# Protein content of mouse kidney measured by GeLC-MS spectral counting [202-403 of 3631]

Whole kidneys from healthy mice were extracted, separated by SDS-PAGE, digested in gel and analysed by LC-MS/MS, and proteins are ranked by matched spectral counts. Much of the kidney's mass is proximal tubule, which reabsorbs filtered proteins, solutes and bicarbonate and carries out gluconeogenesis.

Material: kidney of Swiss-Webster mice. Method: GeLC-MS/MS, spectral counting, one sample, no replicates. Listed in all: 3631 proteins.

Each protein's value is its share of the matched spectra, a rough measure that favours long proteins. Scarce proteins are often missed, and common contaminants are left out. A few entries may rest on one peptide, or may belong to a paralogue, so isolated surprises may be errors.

rank	symbol	name	share (%)
202	Tubb4	Tubulin beta-4 chain	0.092
203	Mtor	Serine/threonine-protein kinase mTOR	0.091
204	Golgb1	golgi autoantigen, golgin subfamily b, macrogolgin 1	0.091
205	Cycs	Cytochrome c, somatic	0.09
206	Eef1g	Elongation factor 1-gamma	0.089
207	Mdh1	Malate dehydrogenase, cytoplasmic	0.089
208	Echs1	Enoyl-CoA hydratase, mitochondrial	0.089
209	Lonp1	Lon protease homolog, mitochondrial	0.089
210	Atp5f1	ATP synthase subunit b, mitochondrial	0.088
211	Rab1	Ras-related protein Rab-1A	0.087
212	Cand1	Cullin-associated NEDD8-dissociated protein 1	0.087
213	Slc3a2	Amino acid transporter heavy chain SLC3A2	0.087
214	Pebp1	Phosphatidylethanolamine-binding protein 1	0.087
215	Acaa1a	3-ketoacyl-CoA thiolase A, peroxisomal	0.086
216	Hk1	Hexokinase-1	0.086
217	Lap3	Cytosol aminopeptidase	0.085
218	Snd1	Staphylococcal nuclease domain-containing protein 1	0.085
219	Sord	Sorbitol dehydrogenase	0.085
220	Canx	Calnexin	0.084
221	Ces3	Carboxylesterase 3	0.084
222	LOC100046684	ES1 protein homolog, mitochondrial	0.084
223	Uqcrc2	Cytochrome b-c1 complex subunit 2, mitochondrial	0.084
224	Slc9a3r1	Na(+)/H(+) exchange regulatory cofactor NHE-RF1	0.084
225	Vps35	Vacuolar protein sorting-associated protein 35	0.083
226	Copb1	Coatomer subunit beta	0.083
227	Etfdh	Electron transfer flavoprotein-ubiquinone oxidoreductase, mitochondrial	0.083
228	Gpd2	Glycerol-3-phosphate dehydrogenase, mitochondrial	0.083
229	Fermt2	Fermitin family homolog 2	0.083
230	Psmd1	26S proteasome non-ATPase regulatory subunit 1	0.082
231	Golga4	Golgin subfamily A member 4	0.082
232	Glyat	Glycine N-acyltransferase	0.081
233	Clic4	Chloride intracellular channel protein 4	0.081
234	Ap2b1	AP-2 complex subunit beta	0.081
235	Slc25a10	Mitochondrial dicarboxylate carrier	0.081
236	Acy1	Aminoacylase-1	0.08
237	Oplah	5-oxoprolinase	0.08
238	Dpysl2	Dihydropyrimidinase-related protein 2	0.08
239	Ndufa10	NADH dehydrogenase [ubiquinone] 1 alpha subcomplex subunit 10, mitochondrial	0.08
240	Itgb1	Integrin beta-1	0.08
241	Ahcy	Adenosylhomocysteinase	0.079
242	Slc25a13	Electrogenic aspartate/glutamate antiporter SLC25A13, mitochondrial	0.079
243	Calb1	Calbindin	0.079
244	Brp44	Brain protein 44	0.078
245	Suclg2	Succinate--CoA ligase [GDP-forming] subunit beta, mitochondrial	0.078
246	Sec31a	Protein transport protein Sec31A	0.078
247	Ggt1	Glutathione hydrolase 1 proenzyme	0.078
248	Bphl	Serine hydrolase BPHL	0.077
249	Ndufv1	NADH dehydrogenase [ubiquinone] flavoprotein 1, mitochondrial	0.077
250	Ndufs2	NADH dehydrogenase [ubiquinone] iron-sulfur protein 2, mitochondrial	0.077
251	Usp5	Ubiquitin carboxyl-terminal hydrolase 5	0.076
252	Acaca	Acetyl-CoA carboxylase 1	0.076
253	Cyc1	Cytochrome c1, heme protein, mitochondrial	0.076
254	Papss2	Bifunctional 3'-phosphoadenosine 5'-phosphosulfate synthase 2	0.076
255	Lrp1	Prolow-density lipoprotein receptor-related protein 1	0.076
256	Itga1	Integrin alpha-1	0.076
257	Gyk	Glycerol kinase	0.075
258	Dlat	Dihydrolipoyllysine-residue acetyltransferase component of pyruvate dehydrogenase complex, mitochondrial	0.075
259	Bdh1	D-beta-hydroxybutyrate dehydrogenase, mitochondrial	0.075
260	Arfgef2	Brefeldin A-inhibited guanine nucleotide-exchange protein 2	0.074
261	Ehd1	EH domain-containing protein 1	0.074
262	Apob	Apolipoprotein B-100	0.074
263	Cndp2	Cytosolic non-specific dipeptidase	0.074
264	Dock1	Dedicator of cytokinesis protein 1	0.074
265	Gstm2	Glutathione S-transferase Mu 2	0.074
266	Idh3b	Tumor-related protein	0.074
267	Myo18a	Unconventional myosin-XVIIIa	0.074
268	BC026585	Quinone oxidoreductase-like protein 2	0.073
269	Khk	Ketohexokinase	0.073
270	Asl	Argininosuccinate lyase	0.073
271	Myof	Myoferlin	0.073
272	Opa1	Dynamin-like GTPase OPA1, mitochondrial	0.073
273	Rpn1	Dolichyl-diphosphooligosaccharide--protein glycosyltransferase subunit 1	0.073
274	Pcbp2	Poly(rC)-binding protein 2	0.072
275	Actn4	Alpha-actinin-4	0.072
276	Prodh	Proline dehydrogenase 1, mitochondrial	0.072
277	Prdx2	Peroxiredoxin-2	0.072
278	Cspg4	Chondroitin sulfate proteoglycan 4	0.071
279	Me1	NADP-dependent malic enzyme	0.071
280	Gpx1	Glutathione peroxidase 1	0.071
281	Cfh	Complement factor H	0.071
282	Dnm2	Dynamin-2	0.07
283	Pdha1	Pyruvate dehydrogenase E1 component subunit alpha, somatic form, mitochondrial	0.07
284	Cpamd8	Murinoglobulin-2	0.07
285	Xpnpep1	Xaa-Pro aminopeptidase 1	0.07
286	Hrsp12	Ribonuclease UK114	0.07
287	Chdh	Choline dehydrogenase, mitochondrial	0.069
288	Ephx2	Bifunctional epoxide hydrolase 2	0.069
289	Pdia4	Protein disulfide-isomerase A4	0.069
290	Acadl	Long-chain specific acyl-CoA dehydrogenase, mitochondrial	0.069
291	Hsd17b10	3-hydroxyacyl-CoA dehydrogenase type-2	0.069
292	Rab7	Ras-related protein Rab-7a	0.069
293	Pitrm1	Presequence protease, mitochondrial	0.069
294	Samd9l	Sterile alpha motif domain-containing protein 9-like	0.069
295	Cryz	Quinone oxidoreductase	0.069
296	Psmd2	26S proteasome non-ATPase regulatory subunit 2	0.069
297	Mme	Neprilysin	0.068
298	Ndufb7	NADH dehydrogenase [ubiquinone] 1 beta subcomplex subunit 7	0.068
299	Eif4a1	Eukaryotic initiation factor 4A-I	0.068
300	Ppia	Peptidyl-prolyl cis-trans isomerase A	0.068
301	Itpr1	Inositol 1,4,5-trisphosphate-gated calcium channel ITPR1	0.068
302	Sult1d1	Sulfotransferase 1 family member D1	0.068
303	4931406C07Rik	Ester hydrolase C11orf54 homolog	0.068
304	Pah	Phenylalanine-4-hydroxylase	0.067
305	Vars	Valyl-tRNA synthetase	0.067
306	Qdpr	Dihydropteridine reductase	0.067
307	Myh14	Myosin-14	0.067
308	Comt1	Catechol O-methyltransferase	0.067
309	Cbr1	Carbonyl reductase [NADPH] 1	0.067
310	Miox	Inositol oxygenase	0.067
311	Aadat	Kynurenine/alpha-aminoadipate aminotransferase, mitochondrial	0.067
312	Rps3	Small ribosomal subunit protein uS3	0.066
313	Abat	4-aminobutyrate aminotransferase, mitochondrial	0.066
314	Atp5h	ATP synthase subunit d, mitochondrial	0.066
315	Serpina1c	Alpha-1-antitrypsin 1-3	0.066
316	Gls	Glutaminase kidney isoform, mitochondrial	0.065
317	Glg1	Golgi apparatus protein 1	0.065
318	Kif5b	Kinesin-1 heavy chain	0.065
319	Idh3a	Isocitrate dehydrogenase [NAD] subunit alpha, mitochondrial	0.065
320	Taldo1	Transaldolase	0.065
321	Phb	Prohibitin	0.065
322	Dmgdh	Dimethylglycine dehydrogenase, mitochondrial	0.064
323	Agps	Alkyldihydroxyacetonephosphate synthase, peroxisomal	0.063
324	Dci	3,2-trans-enoyl-CoA isomerase, mitochondrial	0.063
325	Sod2	Superoxide dismutase [Mn], mitochondrial	0.063
326	Slc25a11	Mitochondrial 2-oxoglutarate/malate carrier protein	0.063
327	Tgm2	Protein-glutamine gamma-glutamyltransferase 2	0.063
328	Stip1	Stress-induced-phosphoprotein 1	0.063
329	Hsph1	Heat shock protein 105 kDa	0.063
330	Xpo1	Exportin-1	0.063
331	Mosc2	MOSC domain-containing protein 2, mitochondrial	0.063
332	Pdhb	Pyruvate dehydrogenase E1 component subunit beta, mitochondrial	0.062
333	Gstk1	Glutathione S-transferase kappa 1	0.062
334	Plxnb2	Plexin-B2	0.062
335	Abcg2	Broad substrate specificity ATP-binding cassette transporter ABCG2	0.062
336	Atp11a	Phospholipid-transporting ATPase IH	0.062
337	Pls1	Plastin-1	0.062
338	Decr1	2,4-dienoyl-CoA reductase [(3E)-enoyl-CoA-producing], mitochondrial	0.062
339	Sdhb	Succinate dehydrogenase [ubiquinone] iron-sulfur subunit, mitochondrial	0.062
340	Ndufa9	NADH dehydrogenase [ubiquinone] 1 alpha subcomplex subunit 9, mitochondrial	0.062
341	Col14a1	Collagen alpha-1(XIV) chain	0.061
342	Uba52	Ubiquitin-ribosomal protein eL40 fusion protein	0.061
343	Suclg1	Succinate--CoA ligase [ADP/GDP-forming] subunit alpha, mitochondrial	0.061
344	Rab5c	Ras-related protein Rab-5C	0.061
345	Sult1c2	Sulfotransferase 1C2	0.061
346	Nomo1	BOS complex subunit NOMO1	0.061
347	Cp	Ceruloplasmin	0.061
348	Myh10	Myosin-10	0.061
349	Slc25a12	Electrogenic aspartate/glutamate antiporter SLC25A12, mitochondrial	0.061
350	Uso1	General vesicular transport factor p115	0.061
351	Gstm1	Glutathione S-transferase Mu 1	0.061
352	LOC100043998	similar to nuclear pore complex-associated intranuclear coiled-coil protein TPR	0.061
353	Wdr1	WD repeat-containing protein 1	0.06
354	Ak2	Adenylate kinase 2, mitochondrial	0.06
355	Ap1b1	AP-1 complex subunit beta-1	0.06
356	Adh5	Alcohol dehydrogenase class-3	0.06
357	Itga6	Integrin alpha-6	0.06
358	Aass	Alpha-aminoadipic semialdehyde synthase, mitochondrial	0.059
359	Atp5c1	ATP synthase subunit gamma, mitochondrial	0.059
360	Es1	Liver carboxylesterase N	0.059
361	Aldh8a1	2-aminomuconic semialdehyde dehydrogenase	0.059
362	Cyp4b1	Cytochrome P450 4B1	0.059
363	Aars	Alanyl-tRNA synthetase, cytoplasmic	0.059
364	Dpp3	Dipeptidyl peptidase 3	0.059
365	AI314180	Proteasome-associated protein ECM29 homolog	0.058
366	Gstz1	Maleylacetoacetate isomerase	0.058
367	Agl	amylo-1,6-glucosidase, 4-alpha-glucanotransferase	0.058
368	Copg	Putative uncharacterized protein	0.058
369	Ctsd	Cathepsin D	0.058
370	Hpx	Hemopexin	0.058
371	Ace2	Angiotensin-converting enzyme 2	0.058
372	Heatr5b	HEAT repeat-containing protein 5B	0.058
373	Umod	Uromodulin	0.057
374	Iars	Isoleucyl-tRNA synthetase, cytoplasmic	0.057
375	Dync2h1	Cytoplasmic dynein 2 heavy chain 1	0.057
376	Arhgdia	Rho GDP-dissociation inhibitor 1	0.057
377	Slc12a3	Solute carrier family 12 member 3	0.057
378	Eif3c	Eukaryotic translation initiation factor 3 subunit C	0.057
379	Arf2	ADP-ribosylation factor 2	0.057
380	Bpnt1	3'(2'),5'-bisphosphate nucleotidase 1	0.057
381	Cad	Multifunctional protein CAD	0.057
382	Acy3	N-acyl-aromatic-L-amino acid amidohydrolase (carboxylate-forming)	0.057
383	Rock2	Rho-associated protein kinase 2	0.057
384	Acot13	Acyl-coenzyme A thioesterase 13	0.057
385	Pnp1	Purine nucleoside phosphorylase	0.056
386	Trip11	thyroid hormone receptor interactor 11	0.056
387	Aldh7a1	Alpha-aminoadipic semialdehyde dehydrogenase	0.056
388	Pygm	Glycogen phosphorylase, muscle form	0.056
389	Mep1a	Meprin A subunit alpha	0.056
390	Pdcd6ip	Programmed cell death 6-interacting protein	0.056
391	Pls3	Plastin-3	0.056
392	Atp6v0a4	V-type proton ATPase 116 kDa subunit a 4	0.055
393	Gsn	Gelsolin	0.055
394	Npm1	Nucleophosmin	0.055
395	Park7	Parkinson disease protein 7 homolog	0.055
396	Dnm1l	Dynamin-1-like protein	0.055
397	Cpt1b	Carnitine O-palmitoyltransferase 1, muscle isoform	0.055
398	Nudt19	Acyl-coenzyme A diphosphatase NUDT19	0.055
399	mCG_122533	40S ribosomal protein SA	0.055
400	Hao2	2-Hydroxyacid oxidase 2	0.055
401	Acox2	Peroxisomal acyl-coenzyme A oxidase 2	0.055
402	Acsm1	Acyl-coenzyme A synthetase ACSM1, mitochondrial	0.054
403	Ndufs3	NADH dehydrogenase [ubiquinone] iron-sulfur protein 3, mitochondrial	0.054